Shisa4 (Protein shisa-4), Mus musculus [Q8CA71]

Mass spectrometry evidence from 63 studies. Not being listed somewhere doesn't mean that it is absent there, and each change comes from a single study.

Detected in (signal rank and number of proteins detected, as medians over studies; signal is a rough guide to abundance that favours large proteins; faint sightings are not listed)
- cerebral cortex | rank 1400 of 6300 (7 studies, 600 to 4100)
- nucleus accumbens | rank 1500 of 5400 (1 study)
- skeletal muscle | rank 2200 of 6500 (3 studies, 2100 to 2800)
- corpus callosum | rank 2000 of 5100 (2 studies, 1400 to 2600)
- brain | rank 2200 of 6300 (14 studies, middle half 1700 to 2600)
- hypothalamus | rank 2300 of 6200 (4 studies, 1000 to 3500)
- thoracic aorta | rank 2700 of 7900 (1 study)
- hippocampus | rank 2800 of 5800 (13 studies, middle half 1700 to 3000)
- hippocampal neurons | rank 3400 of 7300 (2 studies, 3100 to 3600)
- spinal cord stem cell cultures | rank 3900 of 7700 (1 study)
- sciatic nerve | rank 3800 of 7100 (2 studies, 3300 to 4400)
- hippocampal graft (Homo sapiens with Mus musculus) | rank 4300 of 7600 (1 study)
- cerebellum | rank 4100 of 6600 (3 studies, 2800 to 4700)
- embryonic fibroblasts | rank 5000 of 8800 (3 studies, 4700 to 5300)
- dorsal root ganglion | rank 5300 of 8800 (2 studies, 4300 to 6300)
- thalamus | rank 5600 of 8800 (1 study)
- primary neurons | rank 6100 of 9200 (1 study)

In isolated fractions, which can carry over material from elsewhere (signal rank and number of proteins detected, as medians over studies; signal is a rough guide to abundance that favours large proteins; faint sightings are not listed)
- brain and spinal cord, myelin | rank 740 of 4400 (1 study)
- brain, extracellular vesicles | rank 760 of 3700 (1 study)
- hippocampus, synaptosomes | rank 1200 of 5000 (1 study)
- cerebral cortex, synaptosomes | rank 2200 of 8100 (1 study)

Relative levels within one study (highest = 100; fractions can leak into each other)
- cerebral cortex 100, hippocampus 69, cerebellum 37
- dorsal spinal cord 100, dorsal root ganglion 24, sciatic nerve 19
- striatum 100, frontal cortex 100, tectum 85, hippocampus 83, down to cerebellum 36
- fractions of 4T1 cells: small extracellular vesicles 100, motile vesicles 61, 2800 g pellet 29, blebbisomes 7, down to large extracellular vesicles 4

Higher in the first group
- 4 weeks vs 1 week of age, in brain of C57BL/6J mice: 2.5× (n=9)
- 7-nitroindazole vs untreated, in Cntnap2 knockout, in cerebral cortex of 6-week-old male mice: 1.7× (n=4)

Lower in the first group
- voluntary wheel running vs sedentary, female mice at ZT16, in quadriceps muscle of young mice: 1.6× (n=3)
- 14-week-old vs 4-week-old females, in sciatic nerve of C57BL/6J mice: 2.4× (n=3)

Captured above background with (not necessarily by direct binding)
- APEX2-CDK3 proximity labeling vs control AAV, in biotin-phenol proximity-labeled streptavidin pull-downs from AAV-infected primary mouse cortical neurons: 5× (n=3)
- anti-IgLON5 antibody-induced IgLON5 cluster proximity labeling vs control IgG labeling, in primary hippocampal neurons from wild-type neonatal mice cultured to DIV12, biotinylated by antibody-guided proximity labeling: 8.7× (n=4)

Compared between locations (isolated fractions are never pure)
- MoVes vs large EVs, in extracellular vesicles from mouse 4T1 breast cancer cells: 15× higher (n=3)
- brain capillary fraction vs whole brain lysate, in Mus musculus: 3.4× lower (n=4)
- isolated brain endothelial cells vs full brain tissue, in Mus musculus: quantified only in Full brain (n=4)
- cerebellum vs frontal cortex, in Mus musculus: 2.8× lower (n=8)
- dorsal spinal cord vs dorsal root ganglia, in Mus musculus: 4.2× higher (n=6)